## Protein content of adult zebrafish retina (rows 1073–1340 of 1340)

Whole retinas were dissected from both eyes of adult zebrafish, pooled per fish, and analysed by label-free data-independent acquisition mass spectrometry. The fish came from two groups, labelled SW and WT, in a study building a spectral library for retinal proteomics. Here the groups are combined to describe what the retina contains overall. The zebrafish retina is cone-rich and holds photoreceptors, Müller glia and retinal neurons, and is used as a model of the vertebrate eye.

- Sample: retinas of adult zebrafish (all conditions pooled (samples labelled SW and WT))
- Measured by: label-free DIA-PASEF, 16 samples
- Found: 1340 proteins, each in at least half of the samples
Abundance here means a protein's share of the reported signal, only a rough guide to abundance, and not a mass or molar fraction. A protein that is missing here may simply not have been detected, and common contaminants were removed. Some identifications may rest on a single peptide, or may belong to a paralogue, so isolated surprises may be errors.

| rank | symbol | accession | name | amount (ppm) |
| --- | --- | --- | --- | --- |
| 1073 | arnt2 | Q9DG12 | Aryl hydrocarbon receptor nuclear translocator 2 | 40 |
| 1074 | wdr45b | Q7ZUW6 | WD repeat domain phosphoinositide-interacting protein 3 | 40 |
| 1075 | heatr1 | Q7SY48 | HEAT repeat-containing protein 1 | 40 |
| 1076 | jam3b | A3KPA0 | Junctional adhesion molecule 3B | 40 |
| 1077 | aptx | P61799 | Aprataxin | 40 |
| 1078 | eif4ea | Q9DFS6 | Eukaryotic translation initiation factor 4E-1A | 40 |
| 1079 | mgrn1 | Q7ZUL9 | Probable E3 ubiquitin-protein ligase MGRN1 | 39 |
| 1080 | cwc22 | Q08C72 | Pre-mRNA-splicing factor CWC22 homolog | 39 |
| 1081 | lyrm1 | Q6DGP7 | LYR motif containing protein 1 | 39 |
| 1082 | hsd11b2 | F1QLP1 | 11-beta-hydroxysteroid dehydrogenase type 2 | 39 |
| 1083 | slc25a46 | Q6DGU5 | Mitochondrial outer membrane protein SLC25A46 | 39 |
| 1084 | zftraf1 | Q08CH8 | Zinc finger TRAF-type-containing protein 1 | 39 |
| 1085 | fuom | Q7ZZ03 | Fucose mutarotase | 39 |
| 1086 | retsat | Q5BLE8 | All-trans-retinol 13,14-reductase | 38 |
| 1087 | katnb1 | Q7ZUV2 | Katanin p80 WD40 repeat-containing subunit B1 | 38 |
| 1088 | qki2 | Q6P104 | Protein quaking-B | 38 |
| 1089 | mrpl24 | Q6DH02 | Large ribosomal subunit protein uL24m | 38 |
| 1090 | nifk | Q8JIY8 | MKI67 FHA domain-interacting nucleolar phosphoprotein | 38 |
| 1091 | skor1b | Q1LXZ9 | SKI family transcriptional corepressor 1 homolog-B | 38 |
| 1092 | atp9b | F1Q4S1 | Probable phospholipid-transporting ATPase IIB | 38 |
| 1093 | rasgef1ba | Q6DHR3 | Ras-GEF domain-containing family member 1B-A | 38 |
| 1094 | ass1 | Q66I24 | Argininosuccinate synthase | 38 |
| 1095 | tle3b | O13168 | Transducin-like enhancer protein 3-B | 38 |
| 1096 | ears2 | Q0P499 | Nondiscriminating glutamyl-tRNA synthetase EARS2, mitochondrial | 37 |
| 1097 | kansl3 | Q499B3 | KAT8 regulatory NSL complex subunit 3 | 37 |
| 1098 | trim33 | Q6E2N3 | E3 ubiquitin-protein ligase TRIM33 | 37 |
| 1099 | trappc6b | F1QMV3 | Trafficking protein particle complex subunit 6b | 37 |
| 1100 | mtarc1 | Q58EJ9 | Mitochondrial amidoxime-reducing component 1 | 37 |
| 1101 | aida | Q6PBN2 | Axin interactor, dorsalization-associated protein | 37 |
| 1102 | maea | Q7SXR3 | E3 ubiquitin-protein transferase MAEA | 37 |
| 1103 | znf143 | Q1LYE3 | Zinc finger protein 143 | 37 |
| 1104 | wwox | Q803A8 | WW domain-containing oxidoreductase | 37 |
| 1105 | yod1 | Q567B1 | Ubiquitin thioesterase OTU1 | 37 |
| 1106 | smpd4 | Q6PFJ7 | Sphingomyelin phosphodiesterase 4 | 36 |
| 1107 | prmt8b | Q5RGQ2 | Protein arginine N-methyltransferase 8-B | 36 |
| 1108 | hexim1 | A5D8S8 | Protein HEXIM1 | 36 |
| 1109 | ercc3 | Q7ZVV1 | General transcription and DNA repair factor IIH helicase/translocase subunit XPB | 36 |
| 1110 | nrxn3a | A1XQX8 | Neurexin-3a | 36 |
| 1111 | ncln | Q6NZ07 | BOS complex subunit ncln | 36 |
| 1112 | ncbp3 | Q803E1 | Nuclear cap-binding protein subunit 3 | 35 |
| 1113 | ntmt1 | Q6NWX7 | N-terminal Xaa-Pro-Lys N-methyltransferase 1 | 35 |
| 1114 | arl2bp | Q7SYL1 | ADP-ribosylation factor-like protein 2-binding protein | 35 |
| 1115 | trappc14 | E7F240 | Trafficking protein particle complex subunit 14 | 35 |
| 1116 | ppm1h | Q05AL2 | Protein phosphatase 1H | 35 |
| 1117 | lhfpl3 | Q6DHB5 | LHFPL tetraspan subfamily member 3 protein | 35 |
| 1118 | snx30 | Q566W7 | Sorting nexin-30 | 35 |
| 1119 | polr3c | Q7ZUX1 | DNA-directed RNA polymerase III subunit RPC3 | 35 |
| 1120 | ccsap | Q6P3G4 | Centriole, cilia and spindle-associated protein | 35 |
| 1121 | kctd13 | A9ULR9 | BTB/POZ domain-containing adapter for CUL3-mediated RhoA degradation protein 1 | 35 |
| 1122 | nudt1 | Q7ZWC3 | Oxidized purine nucleoside triphosphate hydrolase | 35 |
| 1123 | kcmf1 | Q7T321 | E3 ubiquitin-protein ligase KCMF1 | 35 |
| 1124 | zgc:92818 | Q6DGQ4 | UPF0547 protein C16orf87 homolog | 35 |
| 1125 | rilpl1 | A0PJT0 | RILP-like protein 1 | 34 |
| 1126 | golga5 | Q7SXE4 | Golgin subfamily A member 5 | 34 |
| 1127 | plxna4 | Q6BEA0 | Plexin-A4 | 34 |
| 1128 | tarbp2 | Q7SXR1 | RISC-loading complex subunit tarbp2 | 34 |
| 1129 | ilvbl | Q6NV04 | 2-hydroxyacyl-CoA lyase 2 | 34 |
| 1130 | sestd1 | Q7SX85 | SEC14 domain and spectrin repeat-containing protein 1 | 34 |
| 1131 | fgfr1op2 | Q7T338 | FGFR1 oncogene partner 2 homolog | 34 |
| 1132 | cep41 | Q6GQN0 | Centrosomal protein of 41 kDa | 34 |
| 1133 | med4 | Q561X3 | Mediator of RNA polymerase II transcription subunit 4 | 34 |
| 1134 | cwf19l2 | Q3LSS0 | CWF19-like protein 2 | 34 |
| 1135 | selenoo1 | Q1LVN8 | Protein adenylyltransferase SelO-1, mitochondrial | 33 |
| 1136 | atf7ip | A0JME2 | Activating transcription factor 7-interacting protein 1 | 33 |
| 1137 | ints6l | Q7SYD9 | Integrator complex subunit 6 | 33 |
| 1138 | dalrd3 | A0JML8 | DALR anticodon-binding domain-containing protein 3 | 33 |
| 1139 | med29 | Q8JHI6 | Mediator of RNA polymerase II transcription subunit 29 | 33 |
| 1140 | gle1 | Q6DRB1 | mRNA export factor GLE1 | 32 |
| 1141 | trnau1apl | Q4KM14 | tRNA selenocysteine 1-associated protein 1-like | 32 |
| 1142 | cmss1 | Q5XJK9 | Protein CMSS1 | 32 |
| 1143 | optn | Q5RI56 | Optineurin | 32 |
| 1144 | rnf8 | Q803C1 | E3 ubiquitin-protein ligase rnf8 | 31 |
| 1145 | ssu72 | Q6PC19 | RNA polymerase II subunit A C-terminal domain phosphatase SSU72 | 31 |
| 1146 | nme6 | Q6DI51 | Nucleoside diphosphate kinase 6 | 31 |
| 1147 | rbfox1 | Q642J5 | RNA binding protein fox-1 homolog 1 | 31 |
| 1148 | ebf1a | A0A0R4IWI1 | Transcription factor COE1-A | 31 |
| 1149 | use1 | Q7ZTY7 | Vesicle transport protein USE1 | 31 |
| 1150 | phf2 | Q6P949 | Lysine-specific demethylase phf2 | 31 |
| 1151 | pigb | Q7SXZ1 | GPI alpha-1,2-mannosyltransferase 3 | 31 |
| 1152 | itpa | A5WVX0 | Inosine triphosphate pyrophosphatase | 31 |
| 1153 | crlf3 | Q568M3 | Cytokine receptor-like factor 3 | 31 |
| 1154 | dennd5b | Q6NXD8 | DENN domain-containing protein 5B | 31 |
| 1155 | si:ch211-238a12.2 | Q1L990 | Protein C19orf12 homolog | 30 |
| 1156 | rps15a | Q6Q420 | Small ribosomal subunit protein uS8 | 30 |
| 1157 | ipo8 | A5WW24 | Importin-8 | 30 |
| 1158 | vps33b | Q58EN8 | Vacuolar protein sorting-associated protein 33B | 30 |
| 1159 | cyb5d2 | A2CES0 | Neuferricin | 30 |
| 1160 | zgc:101851 | Q66IB8 | UPF0538 protein C2orf76 homolog | 30 |
| 1161 | coa5 | Q0P451 | Cytochrome c oxidase assembly factor 5 | 30 |
| 1162 | ndufaf7 | Q08BY0 | Protein arginine methyltransferase NDUFAF7, mitochondrial | 30 |
| 1163 | slc25a42 | Q0P483 | Mitochondrial coenzyme A transporter SLC25A42 | 30 |
| 1164 | tenm3 | Q9W7R4 | Teneurin-3 | 30 |
| 1165 | ccnk | F1QMB9 | Cyclin-K | 30 |
| 1166 | cdr2l | Q6NZT2 | Cerebellar degeneration-related protein 2-like | 30 |
| 1167 | ppp1r37 | Q1L994 | Protein phosphatase 1 regulatory subunit 37 | 29 |
| 1168 | wdr83 | Q6DH44 | WD repeat domain-containing protein 83 | 29 |
| 1169 | mettl13 | A5WVX1 | eEF1A lysine and N-terminal methyltransferase | 29 |
| 1170 | wu:fa18f11 | Q4KMC9 | Uncharacterized protein C1orf198 homolog | 29 |
| 1171 | psme4a | F1QFR9 | Proteasome activator complex subunit 4A | 29 |
| 1172 | nubp2 | Q3B7Q7 | Cytosolic Fe-S cluster assembly factor nubp2 | 29 |
| 1173 | prdm10 | A2BID7 | PR domain zinc finger protein 10 | 29 |
| 1174 | grid2 | Q68Y21 | Glutamate receptor ionotropic, delta-2 | 29 |
| 1175 | lpcat2 | Q502J0 | Lysophosphatidylcholine acyltransferase 2 | 29 |
| 1176 | saal1 | Q803M5 | Protein saal1 | 28 |
| 1177 | tmem229b | Q08CG9 | Transmembrane protein 229b | 28 |
| 1178 | uck1 | Q66I71 | Uridine-cytidine kinase 1 | 28 |
| 1179 | oxnad1 | A3KP77 | Oxidoreductase NAD-binding domain-containing protein 1 | 28 |
| 1180 | brcc3 | A0A8M3B525 | Lys-63-specific deubiquitinase | 28 |
| 1181 | med27 | Q6PFL0 | Mediator of RNA polymerase II transcription subunit 27 | 28 |
| 1182 | lrrc40 | Q7SXW3 | Leucine-rich repeat-containing protein 40 | 28 |
| 1183 | im:6907446 | Q32LR5 | Ashwin | 28 |
| 1184 | fhip1b | B0V207 | FHF complex subunit HOOK-interacting protein 1B | 27 |
| 1185 | rangrf | A3KPP3 | Ran guanine nucleotide release factor | 27 |
| 1186 | rnpc3 | F1Q8J0 | RNA-binding region-containing protein 3 | 27 |
| 1187 | cog4 | Q29RB1 | Conserved oligomeric Golgi complex subunit 4 | 27 |
| 1188 | slc25a24 | Q66L49 | Mitochondrial adenyl nucleotide antiporter SLC25A24 | 27 |
| 1189 | rpl19 | Q6P5L3 | Large ribosomal subunit protein eL19 | 27 |
| 1190 | dnaaf10 | Q561Y0 | Dynein axonemal assembly factor 10 | 27 |
| 1191 | mmgt1 | Q6TLE4 | ER membrane protein complex subunit 5 | 27 |
| 1192 | dnajc27 | Q6IMK3 | DnaJ homolog subfamily C member 27 | 27 |
| 1193 | tmem223 | Q6DC58 | Transmembrane protein 223 | 27 |
| 1194 | xpr1 | A8DZH4 | Xenotropic and polytropic retrovirus receptor 1 homolog | 26 |
| 1195 | ctdspl2a | Q08BB5 | CTD small phosphatase-like protein 2-A | 26 |
| 1196 | tmem53 | Q6DHN0 | Transmembrane protein 53 | 26 |
| 1197 | bop1 | A0JMQ0 | Ribosome biogenesis protein bop1 | 26 |
| 1198 | Selenom | Q802G7 | Selenoprotein M | 26 |
| 1199 | polr1f | Q6PHG8 | DNA-directed RNA polymerase I subunit RPA43 | 26 |
| 1200 | edc3 | Q502M5 | Enhancer of mRNA-decapping protein 3 | 26 |
| 1201 | ptchd1 | Q5RIV7 | Patched domain-containing protein 1 | 26 |
| 1202 | tgfbrap1 | A4IG72 | Transforming growth factor-beta receptor-associated protein 1 homolog | 26 |
| 1203 | eed | Q566T0 | Polycomb protein eed | 26 |
| 1204 | ptmab | A5PLC8 | Prothymosin alpha-B | 26 |
| 1205 | dennd10 | A8E7G4 | DENN domain-containing protein 10 | 26 |
| 1206 | setdb1b | Q08BR4 | Histone-lysine N-methyltransferase SETDB1-B | 25 |
| 1207 | st7l/st7 | A9JRA0 | Suppressor of tumorigenicity 7 protein-like | 25 |
| 1208 | ephb3 | O13147 | Ephrin type-B receptor 3 | 25 |
| 1209 | dcakd | Q0P4C4 | Dephospho-CoA kinase domain-containing protein | 25 |
| 1210 | rx2 | O42357 | Retinal homeobox protein Rx2 | 25 |
| 1211 | mms19 | E7FBU4 | MMS19 nucleotide excision repair protein homolog | 25 |
| 1212 | nipblb | F1QBY1 | Nipped-B-like protein B | 25 |
| 1213 | gkap1 | Q6NWC9 | G kinase-anchoring protein 1 | 25 |
| 1214 | mif4gdb | Q5EAQ1 | MIF4G domain-containing protein B | 25 |
| 1215 | ccdc22 | Q4V909 | Coiled-coil domain-containing protein 22 | 25 |
| 1216 | yap1 | Q1L8J7 | Transcriptional coactivator YAP1 | 24 |
| 1217 | actr8 | P59679 | Actin-related protein 8 | 24 |
| 1218 | ift70a | A7YE96 | Intraflagellar transport protein 70A | 24 |
| 1219 | nol10 | Q802W4 | Nucleolar protein 10 | 24 |
| 1220 | dtd2 | Q68EL2 | D-aminoacyl-tRNA deacylase 2 | 24 |
| 1221 | rnf41 | Q7ZW16 | E3 ubiquitin-protein ligase NRDP1 | 24 |
| 1222 | lingo1b | Q66HV9 | Leucine-rich repeat and immunoglobulin-like domain-containing nogo receptor-interacting protein 1-B | 23 |
| 1223 | myo9aa | E7EZG2 | Unconventional myosin-IXAa | 23 |
| 1224 | mindy3 | A0AUR5 | Ubiquitin carboxyl-terminal hydrolase MINDY-3 | 23 |
| 1225 | inip | Q7ZV26 | SOSS complex subunit C | 23 |
| 1226 | pou6f1 | P31367 | POU domain, class 6, transcription factor 1 | 23 |
| 1227 | adnpa | F1QLG5 | Activity-dependent neuroprotective protein a | 23 |
| 1228 | ppp1r3cb | Q6P950 | Protein phosphatase 1 regulatory subunit 3C-B | 23 |
| 1229 | syf2 | Q6DGP2 | Pre-mRNA-splicing factor syf2 | 23 |
| 1230 | cnot11 | A4QP78 | CCR4-NOT transcription complex subunit 11 | 23 |
| 1231 | chd1l | Q7ZU90 | Chromodomain-helicase-DNA-binding protein 1-like | 23 |
| 1232 | fdx2 | Q08C57 | Ferredoxin-2, mitochondrial | 23 |
| 1233 | phf23b | Q7SXB5 | PHD finger protein 23B | 23 |
| 1234 | tmub1 | Q6P135 | Transmembrane and ubiquitin-like domain-containing protein 1 | 22 |
| 1235 | lonp2 | Q5PQY6 | Lon protease homolog 2, peroxisomal | 22 |
| 1236 | vangl2 | Q8UVJ6 | Vang-like protein 2 | 22 |
| 1237 | mapk12 | O42376 | Mitogen-activated protein kinase 12 | 22 |
| 1238 | ccdc85ca | Q0P485 | Coiled-coil domain-containing protein 85C-A | 22 |
| 1239 | cox20 | Q6DH88 | Cytochrome c oxidase assembly protein COX20, mitochondrial | 22 |
| 1240 | zgc:113984/h3f3a | Q4QRF4 | Histone H3.2 | 22 |
| 1241 | dph2 | A4QN59 | 2-(3-amino-3-carboxypropyl)histidine synthase subunit 2 | 22 |
| 1242 | ccdc149b | Q6DH86 | Coiled-coil domain-containing protein 149-B | 22 |
| 1243 | rhpn2 | Q6TNR1 | Rhophilin-2 | 22 |
| 1244 | cmc2 | Q6DHJ6 | COX assembly mitochondrial protein 2 homolog | 22 |
| 1245 | prxl2b | Q6NV24 | Prostamide/prostaglandin F synthase | 21 |
| 1246 | dstyk | Q4VSN1 | Dual serine/threonine and tyrosine protein kinase | 21 |
| 1247 | noc3l | Q6DRN3 | Nucleolar complex protein 3 homolog | 21 |
| 1248 | kxd1 | Q6DBR9 | KxDL motif-containing protein 1 | 21 |
| 1249 | cyb5r4 | Q502I6 | Cytochrome b5 reductase 4 | 21 |
| 1250 | ndel1b | Q803Q2 | Nuclear distribution protein nudE-like 1-B | 21 |
| 1251 | tmem11 | Q6NWH5 | Transmembrane protein 11, mitochondrial | 21 |
| 1252 | ift122 | Q6NYH1 | Intraflagellar transport protein 122 homolog | 21 |
| 1253 | poglut2 | Q7ZVE6 | Protein O-glucosyltransferase 2 | 21 |
| 1254 | lin52 | A0AUQ6 | Protein lin-52 homolog | 20 |
| 1255 | fbln1 | O42182 | Fibulin-1 | 20 |
| 1256 | clstn2a | B0S5G3 | Calsyntenin-2 | 20 |
| 1257 | fen1 | Q6TNU4 | Flap endonuclease 1 | 20 |
| 1258 | ccdc59 | Q5RGP9 | Thyroid transcription factor 1-associated protein 26 homolog | 20 |
| 1259 | prpf38a | Q6DHU4 | Pre-mRNA-splicing factor 38A | 20 |
| 1260 | abtb3a | Q1LVW0 | Ankyrin repeat- and BTB/POZ domain-containing protein 3-A | 19 |
| 1261 | ccdc124 | Q6PHE8 | Coiled-coil domain-containing protein 124 | 19 |
| 1262 | elp3 | Q5RIC0 | Elongator complex protein 3 | 19 |
| 1263 | tex10 | Q803M3 | Testis-expressed protein 10 homolog | 19 |
| 1264 | nr2f1a | Q06725 | Nuclear receptor subfamily 2 group F member 1-A | 19 |
| 1265 | heg | Q6R8J2 | Protein HEG | 19 |
| 1266 | pcgf1 | Q7ZYZ7 | Polycomb group RING finger protein 1 | 19 |
| 1267 | ttc17 | E7F211 | Tetratricopeptide repeat protein 17 | 18 |
| 1268 | pam16 | Q6PBL0 | Mitochondrial import inner membrane translocase subunit tim16 | 18 |
| 1269 | prmt6 | Q6NWG4 | Protein arginine N-methyltransferase 6 | 18 |
| 1270 | otud6b | Q7ZV00 | Deubiquitinase OTUD6B | 18 |
| 1271 | fmnl3 | Q6NXC0 | Formin-like protein 3 | 18 |
| 1272 | nol11 | Q4V9P9 | Nucleolar protein 11-like | 18 |
| 1273 | ormdl3 | Q5XJR6 | ORM1-like protein 3 | 18 |
| 1274 | zgc:55781 | Q803H0 | UPF0415 protein C7orf25 homolog | 18 |
| 1275 | inppl1a | Q2I6J1 | Phosphatidylinositol 3,4,5-trisphosphate 5-phosphatase 2A | 18 |
| 1276 | taf8 | Q6P0T2 | Transcription initiation factor TFIID subunit 8 | 17 |
| 1277 | lipt2 | Q29R99 | Octanoyl-[acyl-carrier-protein]:protein N-octanoyltransferase LIPT2, mitochondrial | 17 |
| 1278 | cdadc1 | Q5U3U4 | Cytidine and dCMP deaminase domain-containing protein 1 | 17 |
| 1279 | setdb1a | Q1L8U8 | Histone-lysine N-methyltransferase SETDB1-A | 17 |
| 1280 | prdm9 | Q6P2A1 | Histone-lysine N-methyltransferase PRDM9 | 17 |
| 1281 | adat3 | Q8JFW4 | Probable inactive tRNA-specific adenosine deaminase-like protein 3 | 17 |
| 1282 | ndc1 | Q7SZC5 | Nucleoporin NDC1 | 16 |
| 1283 | tma16 | A7MCB7 | Translation machinery-associated protein 16 | 16 |
| 1284 | khdc4 | Q6NZ18 | KH homology domain-containing protein 4 | 16 |
| 1285 | atg101 | Q3B736 | Autophagy-related protein 101 | 16 |
| 1286 | dsc2l | F1QSQ0 | Desmocollin 2-like protein | 16 |
| 1287 | tspan9 | Q6GMK6 | Tetraspanin-9 | 16 |
| 1288 | elovl6 | Q6PC64 | Very long chain fatty acid elongase 6 | 16 |
| 1289 | tmppe | Q08BG1 | Transmembrane protein with metallophosphoesterase domain | 15 |
| 1290 | rpl35 | Q8JHJ1 | Large ribosomal subunit protein uL29 | 15 |
| 1291 | dctn6 | Q502J7 | Dynactin subunit 6 | 15 |
| 1292 | wdr75 | Q7ZVR1 | WD repeat-containing protein 75 | 15 |
| 1293 | dcun1d4 | Q5RHX6 | DCN1-like protein 4 | 15 |
| 1294 | ift20 | Q66I67 | Intraflagellar transport protein 20 homolog | 15 |
| 1295 | gfm2 | A0JMI9 | Ribosome-releasing factor 2, mitochondrial | 15 |
| 1296 | rnft1 | Q6NZ21 | E3 ubiquitin-protein ligase RNFT1 | 15 |
| 1297 | uap1l1 | Q7ZWD4 | UDP-N-acetylhexosamine pyrophosphorylase-like protein 1 | 14 |
| 1298 | nell2a | A1A5Y0 | Protein kinase C-binding protein NELL2a | 14 |
| 1299 | uevld | Q6DBY5 | Ubiquitin-conjugating enzyme E2 variant 3 | 14 |
| 1300 | prkrip1 | Q568A0 | PRKR-interacting protein 1 homolog | 14 |
| 1301 | kmt5aa | Q071E0 | N-lysine methyltransferase KMT5A-A | 14 |
| 1302 | sec22ba | Q7ZV15 | Vesicle-trafficking protein SEC22b-A | 14 |
| 1303 | arhgap29 | Q6PCS4 | Rho GTPase-activating protein 29 | 13 |
| 1304 | nol9 | E7F654 | Polynucleotide 5'-hydroxyl-kinase NOL9 | 13 |
| 1305 | tyw3 | Q6DHJ1 | tRNA wybutosine-synthesizing protein 3 homolog | 13 |
| 1306 | leg1b | Q4QRF7 | Protein leg1b | 13 |
| 1307 | rrm1 | P79732 | Ribonucleoside-diphosphate reductase large subunit | 13 |
| 1308 | nemp1 | E7FE40 | Nuclear envelope integral membrane protein 1 | 13 |
| 1309 | tbc1d8b | B0R0W9 | TBC1 domain family member 8B | 13 |
| 1310 | dtnbp1a | Q7ZWE6 | Dysbindin-A | 12 |
| 1311 | cep290 | P85001 | Centrosomal protein of 290 kDa | 12 |
| 1312 | trpt1 | Q5EAR5 | tRNA 2'-phosphotransferase 1 | 12 |
| 1313 | cnot6l | A2BHJ4 | CCR4-NOT transcription complex subunit 6-like | 12 |
| 1314 | coa7 | Q5TYQ3 | Cytochrome c oxidase assembly factor 7 | 12 |
| 1315 | slc17a6b | Q5W8I8 | Vesicular glutamate transporter 2.1 | 11 |
| 1316 | dnajc2 | Q6NWJ4 | DnaJ homolog subfamily C member 2 | 11 |
| 1317 | lclat1 | Q6NYV8 | Lysocardiolipin acyltransferase 1 | 11 |
| 1318 | cgn | Q1L8T5 | Cingulin | 11 |
| 1319 | egr1 | P26632 | Early growth response protein 1 | 10 |
| 1320 | cluap1 | Q7ZVC2 | Clusterin-associated protein 1 homolog | 10 |
| 1321 | il1rapl1b | B6ZK77 | Interleukin-1 receptor accessory protein-like 1-B | 9.9 |
| 1322 | h2ax | Q7ZUY3 | Histone H2AX | 9.9 |
| 1323 | ubap1 | F6P6X0 | Ubiquitin-associated protein 1 | 8.9 |
| 1324 | mstnb | O42222 | Growth/differentiation factor 8 | 8.6 |
| 1325 | ypel3 | Q6NWI4 | Protein yippee-like 3 | 8.6 |
| 1326 | svep1 | A0A1D5NSM8 | Sushi, von Willebrand factor type A, EGF and pentraxin domain-containing protein 1 | 8.2 |
| 1327 | atg13 | Q7SYE0 | Autophagy-related protein 13 | 8.1 |
| 1328 | mief1 | A4IG61 | Mitochondrial dynamics protein MID51 | 6.6 |
| 1329 | actmap | B0V3H4 | Actin maturation protease | 6.6 |
| 1330 | bap1 | A1L2G3 | Ubiquitin carboxyl-terminal hydrolase BAP1 | 6.5 |
| 1331 | ba2 | Q90485 | Hemoglobin subunit beta-2 | 6.5 |
| 1332 | cdk20 | A8WIP6 | Cyclin-dependent kinase 20 | 6.3 |
| 1333 | gmppb | Q6DBU5 | Mannose-1-phosphate guanylyltransferase catalytic subunit beta | 6.3 |
| 1334 | rpl34 | Q7ZWJ7 | Large ribosomal subunit protein eL34 | 5.9 |
| 1335 | smad5 | Q9W7E7 | Mothers against decapentaplegic homolog 5 | 5.8 |
| 1336 | trmt5 | B8A5G9 | tRNA (guanine(37)-N(1))-methyltransferase | 5.7 |
| 1337 | cygb1 | Q8UUR3 | Cytoglobin-1 | 5.6 |
| 1338 | chuk | Q4G3H4 | Inhibitor of nuclear factor kappa-B kinase subunit alpha | 5.4 |
| 1339 | xpo4 | Q802D3 | Exportin-4 | 4.4 |
| 1340 | mppe1 | Q566Y9 | Metallophosphoesterase 1 | 3.5 |